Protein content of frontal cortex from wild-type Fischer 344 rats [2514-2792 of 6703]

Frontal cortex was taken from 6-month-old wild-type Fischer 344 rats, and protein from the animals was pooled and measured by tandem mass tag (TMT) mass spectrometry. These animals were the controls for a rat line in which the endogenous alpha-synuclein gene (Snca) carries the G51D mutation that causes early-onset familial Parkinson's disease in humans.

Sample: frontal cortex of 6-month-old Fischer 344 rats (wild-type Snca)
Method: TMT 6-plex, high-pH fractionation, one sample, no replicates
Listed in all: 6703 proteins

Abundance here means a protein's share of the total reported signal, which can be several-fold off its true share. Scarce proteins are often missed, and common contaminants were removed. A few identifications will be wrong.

2514. Probable arginine--tRNA ligase, mitochondrial (Rars2); 94 ppm
2515. Enhancer of mRNA-decapping protein 4 (Edc4); 94 ppm
2516. [Pyruvate dehydrogenase (acetyl-transferring)] kinase isozyme 2, mitochondrial (Pdk2); 94 ppm
2517. Ras-related protein Rab-12 (Rab12); 94 ppm
2518. Rabenosyn, RAB effector (Rbsn); 94 ppm
2519. Psmd14; 94 ppm
2520. Protocadherin gamma-C5 (Pcdhgc5); 94 ppm
2521. Sec24d protein (Sec24d); 94 ppm
2522. Density-regulated protein (Denr); 94 ppm
2523. E3 ubiquitin-protein ligase (Ubr2); 94 ppm
2524. SMCR8-C9orf72 complex subunit (Smcr8); 94 ppm
2525. Mitochondrial-processing peptidase subunit beta (Pmpcb); 94 ppm
2526. Thioredoxin-related transmembrane protein 2 (Tmx2); 94 ppm
2527. RNA polymerase II-associated protein 3 (Rpap3); 94 ppm
2528. Mitochondrial ribosomal protein S30 (Mrps30); 94 ppm
2529. Inter-alpha-trypsin inhibitor heavy chain H3 (Itih3); 94 ppm
2530. Kelch repeat and BTB domain containing 3 (Kbtbd3); 94 ppm
2531. Dishevelled associated activator of morphogenesis 2 (Daam2); 94 ppm
2532. Zyg-11 family member B, cell cycle regulator (Zyg11b); 93 ppm
2533. Amyloid beta precursor like protein 2 (Aplp2); 93 ppm
2534. E3 ubiquitin-protein ligase HECTD3 (Hectd3); 93 ppm
2535. Conserved oligomeric Golgi complex subunit 7 (Cog7); 93 ppm
2536. PHD finger-like domain-containing protein 5A (Phf5a); 93 ppm
2537. F-actin-capping protein subunit alpha-1 (Capza1); 93 ppm
2538. Ras-related protein M-Ras (Mras); 93 ppm
2539. Thiamine-triphosphatase (Thtpa); 93 ppm
2540. Polypyrimidine tract-binding protein 1 (Ptbp1); 93 ppm
2541. WD40 repeat-containing protein SMU1 (Smu1); 93 ppm
2542. Eukaryotic translation initiation factor 3 subunit D (Eif3d); 93 ppm
2543. Eukaryotic translation initiation factor 3 subunit M (Eif3m); 93 ppm
2544. Cbx5 protein (Cbx5); 93 ppm
2545. Dual specificity mitogen-activated protein kinase kinase 2 (Map2k2); 93 ppm
2546. Ufm1-specific protease 2 (Ufsp2); 93 ppm
2547. NudC domain-containing protein 3 (Nudcd3); 93 ppm
2548. Trafficking protein particle complex subunit 13 (Trappc13); 93 ppm
2549. WD repeat-containing protein 41 (Wdr41); 92 ppm
2550. Ena/VASP-like protein (Evl); 92 ppm
2551. Desmin (Des); 92 ppm
2552. Ubiquitin recognition factor in ER-associated degradation protein 1 (Ufd1); 92 ppm
2553. Galactocerebrosidase (Galc); 92 ppm
2554. Monocarboxylate transporter 1 (Slc16a1); 92 ppm
2555. Protein FAM131B (Fam131b); 92 ppm
2556. Transcription elongation factor A like 5 (Tceal5); 92 ppm
2557. BAG family molecular chaperone regulator 5 (Bag5); 92 ppm
2558. Structural maintenance of chromosomes flexible hinge domain containing 1 (Smchd1); 92 ppm
2559. Myosin light chain kinase, smooth muscle (Mylk); 92 ppm
2560. Coiled-coil domain-containing protein 22 (Ccdc22); 92 ppm
2561. Protein NDRG3 (Ndrg3); 92 ppm
2562. UPF0729 protein C18orf32 homolog (B1WC88); 92 ppm
2563. Breakpoint cluster region protein (Bcr); 92 ppm
2564. Malectin (Mlec); 92 ppm
2565. Thioredoxin reductase 2, mitochondrial (Txnrd2); 92 ppm
2566. non-specific serine/threonine protein kinase (Rps6kc1); 92 ppm
2567. Phosphatidylinositol 3,4,5-trisphosphate 5-phosphatase 2 (Inppl1); 91 ppm
2568. Calcium/calmodulin-dependent protein kinase type 1 (Camk1); 91 ppm
2569. Lysosomal-trafficking regulator (Lyst); 91 ppm
2570. Adenylate cyclase type 2 (Adcy2); 91 ppm
2571. Haloacid dehalogenase like hydrolase domain containing 5 (Hdhd5); 91 ppm
2572. Tyrosine-protein phosphatase non-receptor type (Ptpn4); 91 ppm
2573. Sorting nexin 25 (Snx25); 91 ppm
2574. CAP-GLY domain containing linker protein 3 (Clip3); 91 ppm
2575. Plexin-A3 (Plxna3); 91 ppm
2576. Choline/ethanolamine kinase (Chkb); 91 ppm
2577. Prickle2; 91 ppm
2578. Cysteine desulfurase (Nfs1); 91 ppm
2579. Adhesion G-protein coupled receptor G1 (Adgrg1); 90 ppm
2580. Eif2s2; 90 ppm
2581. Voltage-dependent calcium channel gamma-3 subunit (Cacng3); 90 ppm
2582. Sco1 protein (Sco1); 90 ppm
2583. Small ribosomal subunit protein eS27 (Rps27/Rps27l); 90 ppm
2584. Bifunctional epoxide hydrolase 2 (Ephx2); 90 ppm
2585. Ubiquitin-fold modifier-conjugating enzyme 1 (Ufc1); 90 ppm
2586. U1 small nuclear ribonucleoprotein C (Snrpc); 90 ppm
2587. Breast cancer anti-estrogen resistance protein 1 (Bcar1); 90 ppm
2588. A0A0G2K9K5; 90 ppm
2589. Long-chain-fatty-acid--CoA ligase 5 (Acsl5); 90 ppm
2590. Elongator complex protein 6 (Elp6); 90 ppm
2591. Potassium/sodium hyperpolarization-activated cyclic nucleotide-gated channel 2 (Hcn2); 90 ppm
2592. Desmoplakin (Dsp); 90 ppm
2593. Alpha-centractin (Actr1a); 90 ppm
2594. Dpp8; 90 ppm
2595. WAS/WASL interacting protein family, member 2 (Wipf2); 89 ppm
2596. Mitogen-activated protein kinase kinase kinase kinase (Map4k5); 89 ppm
2597. Mitochondrial ubiquitin ligase activator of NFKB 1 (Mul1); 89 ppm
2598. Tbl1x protein (Tbl1x); 89 ppm
2599. Leucine-rich repeat transmembrane protein FLRT2 (Flrt2); 89 ppm
2600. Protein Niban 2 (Niban2); 89 ppm
2601. RUN and FYVE domain containing 2 (Rufy2); 89 ppm
2602. Twinfilin-1 (Twf1); 89 ppm
2603. Large ribosomal subunit protein eL31 (Rpl31); 89 ppm
2604. Autophagy protein 5 (Atg5); 89 ppm
2605. small monomeric GTPase (Rab5b); 89 ppm
2606. Gamma-aminobutyric acid receptor subunit beta-3 (Gabrb3); 89 ppm
2607. Dolichyl-diphosphooligosaccharide--protein glycosyltransferase subunit STT3A (Stt3a); 89 ppm
2608. Mitochondrial fission regulator 1-like (Mtfr1l); 89 ppm
2609. SPARC-like protein 1 (Sparcl1); 89 ppm
2610. Mannose-6-phosphate isomerase (Mpi); 89 ppm
2611. Dock1; 89 ppm
2612. Vacuolar ATPase assembly integral membrane protein Vma21 (LOC100912478); 88 ppm
2613. Phosphatidate cytidylyltransferase, mitochondrial (Tamm41); 88 ppm
2614. Thiosulfate sulfurtransferase like domain containing 3 (Tstd3); 88 ppm
2615. Protein-tyrosine-phosphatase (Ptprt); 88 ppm
2616. ATP synthase F(0) complex subunit 8 (Mt-atp8); 88 ppm
2617. Diacylglycerol kinase (Dgke); 88 ppm
2618. Adaptor related protein complex 3 subunit sigma 2 (Ap3s2); 88 ppm
2619. Non-specific protein-tyrosine kinase (Abl2); 88 ppm
2620. 3-ketoacyl-CoA thiolase A, peroxisomal (Acaa1a/Acaa1b); 88 ppm
2621. Probable proton-coupled zinc antiporter SLC30A3 (Slc30a3); 88 ppm
2622. RPTOR independent companion of MTOR, complex 2 (Rictor); 88 ppm
2623. Capping protein regulator and myosin 1 linker 1 (Carmil1); 88 ppm
2624. Splicing factor U2AF subunit (U2af2); 88 ppm
2625. A0A0G2KAL9; 87 ppm
2626. Delta-aminolevulinic acid dehydratase (Alad); 87 ppm
2627. AVL9 cell migration associated (Avl9); 87 ppm
2628. DNA topoisomerase 1 (Top1); 87 ppm
2629. Glutamine amidotransferase-like class 1 domain-containing protein 1 (Gatd1); 87 ppm
2630. Phosphopantothenate--cysteine ligase (Ppcs); 87 ppm
2631. Cathepsin B (Ctsb); 87 ppm
2632. Phosphomannomutase (Pmm1); 87 ppm
2633. E3 ubiquitin-protein ligase UBR5 (Ubr5); 87 ppm
2634. 55 kDa erythrocyte membrane protein (Mpp1); 87 ppm
2635. Neuronal migration protein doublecortin (Dcx); 87 ppm
2636. LysM and putative peptidoglycan-binding domain-containing protein 1 (Lysmd1); 87 ppm
2637. E3 ubiquitin-protein ligase (Ubr1); 87 ppm
2638. Ras-related protein Rab-28 (Rab28); 87 ppm
2639. WD repeat domain 54 (Wdr54); 86 ppm
2640. Eukaryotic translation initiation factor 1A (Eif1a); 86 ppm
2641. Leucine-rich repeat transmembrane neuronal protein 1 (Lrrtm1); 86 ppm
2642. Regulator of G-protein signaling 3 (Rgs3); 86 ppm
2643. COP9 signalosome subunit 7A (Cops7a); 86 ppm
2644. Cell surface glycoprotein MUC18 (Mcam); 86 ppm
2645. Protein tweety homolog 1 (Ttyh1); 86 ppm
2646. Ester hydrolase C11orf54 homolog (Q5U2Q3); 86 ppm
2647. LETM1 domain containing 1 (Letmd1); 86 ppm
2648. Double zinc ribbon and ankyrin repeat-containing protein 1 (Dzank1); 86 ppm
2649. 2-oxoisovalerate dehydrogenase subunit alpha, mitochondrial (Bckdha); 86 ppm
2650. Ankyrin repeat domain-containing protein 17 (Ankrd17); 86 ppm
2651. CAAX prenyl protease (Zmpste24); 86 ppm
2652. Interleukin-1 receptor accessory protein (Il1rap); 86 ppm
2653. SR-related and CTD-associated factor 8 (Scaf8); 86 ppm
2654. Fumarylacetoacetase (Fah); 86 ppm
2655. Mitochondrial disaggregase (Clpb); 86 ppm
2656. Leucine zipper putative tumor suppressor 3 (Lzts3); 86 ppm
2657. High mobility group protein B3 (Hmgb3); 86 ppm
2658. Dual specificity tyrosine-phosphorylation-regulated kinase 1A (Dyrk1a); 85 ppm
2659. Cytohesin-1 (Cyth1); 85 ppm
2660. Adipocyte plasma membrane-associated protein (Apmap); 85 ppm
2661. Galactokinase (Galk1); 85 ppm
2662. Inosine triphosphate pyrophosphatase (Itpa); 85 ppm
2663. Lysosomal acid phosphatase (Acp2); 85 ppm
2664. HECT-type E3 ubiquitin transferase (Hecw2); 85 ppm
2665. Small glutamine-rich tetratricopeptide repeat-containing protein beta (Sgtb); 85 ppm
2666. DAZ-associated protein 1 (Dazap1); 85 ppm
2667. Guanine nucleotide-binding protein G(olf) subunit alpha (Gnal); 85 ppm
2668. Solute carrier family 39 member 10 (Slc39a10); 85 ppm
2669. Glutamate receptor ionotropic, kainate 2 (Grik2); 85 ppm
2670. Kinesin-like protein KIF28 (Kif28); 85 ppm
2671. Neudesin (Nenf); 85 ppm
2672. Annexin (Anxa7); 85 ppm
2673. Ganglioside-induced differentiation-associated protein 1-like 1 (Gdap1l1); 85 ppm
2674. SH3 domain-binding glutamic acid-rich-like protein 3 (Sh3bgrl3); 85 ppm
2675. Sodium-coupled neutral amino acid symporter 1 (Slc38a1); 85 ppm
2676. Medium-chain specific acyl-CoA dehydrogenase, mitochondrial (Acadm); 85 ppm
2677. Transmembrane 9 superfamily member 4 (Tm9sf4); 85 ppm
2678. Renin receptor (Atp6ap2); 85 ppm
2679. Short-chain specific acyl-CoA dehydrogenase, mitochondrial (Acads); 85 ppm
2680. C2CD2-like (C2cd2l); 85 ppm
2681. Sushi domain containing 2 (Susd2); 85 ppm
2682. Transmembrane protein 63B (Tmem63b); 85 ppm
2683. Collagen type XII alpha 1 chain (Col12a1); 85 ppm
2684. Archaemetzincin-2 (Amz2); 85 ppm
2685. Bbs1; 84 ppm
2686. YTH domain-containing family protein (Ythdf3); 84 ppm
2687. OCIA domain-containing protein 1 (Ociad1); 84 ppm
2688. LSM family member 14B (Lsm14b); 84 ppm
2689. Ubiquitin carboxyl-terminal hydrolase 19 (Usp19); 84 ppm
2690. Formin 2 (Fmn2); 84 ppm
2691. KH domain-containing, RNA-binding, signal transduction-associated protein 3 (Khdrbs3); 84 ppm
2692. Katanin p60 ATPase-containing subunit A-like 1 (Katnal1); 84 ppm
2693. Protein phosphatase 1 regulatory subunit (Ppp1r12b); 84 ppm
2694. Intraflagellar transport protein 122 homolog (Ift122); 84 ppm
2695. Large ribosomal subunit protein eL29 (Rpl29); 84 ppm
2696. Methyltransferase like 27 (Mettl27); 84 ppm
2697. N-acetylglucosamine-6-sulfatase (Gns); 84 ppm
2698. Zinc finger RNA-binding protein (Zfr); 84 ppm
2699. Macrophage mannose receptor 1 (Mrc1); 84 ppm
2700. Glutathione S-transferase alpha-4 (Gsta4); 84 ppm
2701. Signal recognition particle subunit SRP68 (Srp68); 84 ppm
2702. Tyrosine-protein phosphatase non-receptor type 1 (Ptpn1); 84 ppm
2703. GDP-L-fucose synthase (Gfus); 84 ppm
2704. Glutamate receptor ionotropic, delta-1 (Grid1); 84 ppm
2705. Diacylglycerol kinase (Dgkd); 84 ppm
2706. Protocadherin 10 (Pcdh10); 84 ppm
2707. Probable proline--tRNA ligase, mitochondrial (Pars2); 84 ppm
2708. Oxysterol-binding protein (Osbpl11); 84 ppm
2709. Peptidyl-prolyl cis-trans isomerase FKBP8 (Fkbp8); 84 ppm
2710. Osteoclast-stimulating factor 1 (Ostf1); 83 ppm
2711. Galectin-1 (Lgals1); 83 ppm
2712. Cystathionine gamma-lyase (Cth); 83 ppm
2713. Small nuclear ribonucleoprotein Sm D3 (Snrpd3); 83 ppm
2714. Glycine amidinotransferase, mitochondrial (Gatm); 83 ppm
2715. Prefoldin subunit 5 (Pfdn5); 83 ppm
2716. DnaJ homolog subfamily C member 7 (Dnajc7); 83 ppm
2717. D-2-hydroxyglutarate dehydrogenase, mitochondrial (D2hgdh); 83 ppm
2718. Annexin A1 (Anxa1); 83 ppm
2719. Receptor expression-enhancing protein (Reep1); 83 ppm
2720. ADP-ribosylhydrolase ARH1 (Adprh); 83 ppm
2721. Protein disulfide isomerase Creld1 (Creld1); 83 ppm
2722. Platelet-activating factor acetylhydrolase IB subunit alpha2 (Pafah1b2); 83 ppm
2723. G protein-coupled receptor kinase 6 (Grk6); 83 ppm
2724. Guanine nucleotide exchange factor DBS (Mcf2l); 83 ppm
2725. Leucine-rich repeat LGI family, member 2 (Lgi2); 83 ppm
2726. E3 ubiquitin-protein ligase MGRN1 (Mgrn1); 83 ppm
2727. Zinc finger FYVE domain-containing protein 1 (Zfyve1); 83 ppm
2728. Alpha-aminoadipic semialdehyde synthase, mitochondrial (Aass); 83 ppm
2729. V-type proton ATPase subunit S1 (Atp6ap1); 83 ppm
2730. Mitochondrial ribosomal protein L15 (Mrpl15); 83 ppm
2731. A-kinase anchor protein 7 isoforms delta and gamma (Akap7); 83 ppm
2732. Junctional adhesion molecule C (Jam3); 83 ppm
2733. RUS family member 1 (Rusf1); 83 ppm
2734. N-acetylneuraminate lyase (Npl); 83 ppm
2735. Dnajc19; 82 ppm
2736. FERM and PDZ domain containing 4 (Frmpd4); 82 ppm
2737. Ubiquitin carboxyl-terminal hydrolase (Uchl5); 82 ppm
2738. RAC-alpha serine/threonine-protein kinase (Akt1); 82 ppm
2739. Protein RCC2 (Rcc2); 82 ppm
2740. Ganglioside-induced differentiation-associated protein 1 (Gdap1); 82 ppm
2741. Transmembrane emp24 domain-containing protein 7 (Tmed7); 82 ppm
2742. Ly-6/neurotoxin-like protein 1 (Lynx1); 82 ppm
2743. Ppp6r1; 82 ppm
2744. Serine/threonine-protein kinase OSR1 (Oxsr1); 82 ppm
2745. U1 small nuclear ribonucleoprotein A (Snrpa); 82 ppm
2746. Tripeptidyl-peptidase 1 (Tpp1); 82 ppm
2747. Cytoplasmic protein (Nck1); 82 ppm
2748. Protein mago nashi homolog (Magoh); 82 ppm
2749. Retinol dehydrogenase 14 (Rdh14); 82 ppm
2750. Serine/threonine-protein kinase N1 (Pkn1); 82 ppm
2751. Mtfp1; 82 ppm
2752. Myb-binding protein 1A (Mybbp1a); 82 ppm
2753. ADP-dependent glucokinase (Adpgk); 82 ppm
2754. Transcription elongation factor SPT4 (Supt4h1); 82 ppm
2755. Lethal(2) giant larvae protein homolog 1 (Llgl1); 82 ppm
2756. Spondin-1 (Spon1); 82 ppm
2757. Polymerase delta-interacting protein 2 (Poldip2); 82 ppm
2758. Protein HTATIP2 (Htatip2); 82 ppm
2759. Lamina-associated polypeptide 2, isoform beta (Tmpo); 82 ppm
2760. Zinc finger FYVE domain-containing protein (Zfyve9); 82 ppm
2761. Cfb; 82 ppm
2762. Tyrosine 3-monooxygenase (Th); 81 ppm
2763. Small ribosomal subunit protein uS5m (Mrps5); 81 ppm
2764. Splicing factor 3a, subunit 3 (Sf3a3); 81 ppm
2765. Guanine nucleotide-binding protein subunit beta-4 (Gnb4); 81 ppm
2766. Tudor-interacting repair regulator protein (Nudt16l1); 81 ppm
2767. ER membrane protein complex subunit 8 (Emc8); 81 ppm
2768. GM2 activator protein (Gm2a); 81 ppm
2769. Contactin-5 (Cntn5); 81 ppm
2770. Large ribosomal subunit protein bL12m (Mrpl12); 81 ppm
2771. Vacuolar protein sorting-associated protein 41 homolog (Vps41); 81 ppm
2772. MARCKS-related protein (Marcksl1); 81 ppm
2773. Peptide-N(4)-(N-acetyl-beta-glucosaminyl)asparagine amidase (Ngly1); 81 ppm
2774. Bridge-like lipid transfer protein family member 3A (Bltp3a); 81 ppm
2775. Polypeptide N-acetylgalactosaminyltransferase (Galnt2); 81 ppm
2776. Laminin subunit alpha-2 (Lama1); 81 ppm
2777. Stress-activated protein kinase JNK (Mapk8); 81 ppm
2778. Regulating synaptic membrane exocytosis protein 3 (Rims3); 81 ppm
2779. Prothymosin alpha (Ptma); 81 ppm
2780. A-kinase anchor protein 12 (Akap12); 81 ppm
2781. Elongation factor Ts, mitochondrial (Tsfm); 81 ppm
2782. Glycerol-3-phosphate acyltransferase 1, mitochondrial (Gpam); 81 ppm
2783. Pre-mRNA-processing factor 6 (Prpf6); 81 ppm
2784. N-alpha-acetyltransferase 25, NatB auxiliary subunit (Naa25); 81 ppm
2785. Tyrosine-protein kinase Lyn (Lyn); 81 ppm
2786. Alanyl-tRNA editing protein Aarsd1 (Aarsd1); 81 ppm
2787. Janus kinase and microtubule interacting protein 3 (Jakmip3); 81 ppm
2788. PDZ and LIM domain protein 1 (Pdlim1); 81 ppm
2789. SNF-related serine/threonine-protein kinase (Snrk); 81 ppm
2790. Multiple PDZ domain protein (Mpdz); 81 ppm
2791. Cleavage and polyadenylation specificity factor subunit 5 (Nudt21); 80 ppm
2792. Thyrotropin-releasing hormone-degrading ectoenzyme (Trhde); 80 ppm